**Plasmodium falciparum PF3D7_1348400 – Uncharacterized protein**

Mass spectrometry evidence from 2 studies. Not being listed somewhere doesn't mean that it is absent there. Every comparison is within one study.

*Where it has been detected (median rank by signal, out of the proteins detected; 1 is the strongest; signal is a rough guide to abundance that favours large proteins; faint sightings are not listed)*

cultured cells: rank 1400 of 3800 (2 studies, 610 to 2200)
gametocytes: rank 2700 of 4300 (1 study)

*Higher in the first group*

GID2 knockout vs wild type [Plasmodium falciparum parasites in cultured human red blood cells, whole cell lysate]: 1.7× (n=5)

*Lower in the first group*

GD1 knockout vs wild type, day 5 [Plasmodium falciparum gametocytes in cultured human red blood cells]: 3.4× (n=5)
DPL deletion vs wild type, day 9 [Plasmodium falciparum IGP2 gametocytes in cultured human red blood cells]: 1.7× (n=4)
DPL deletion vs wild type, day 12 [Plasmodium falciparum IGP2 gametocytes in cultured human red blood cells]: 1.7× (n=4)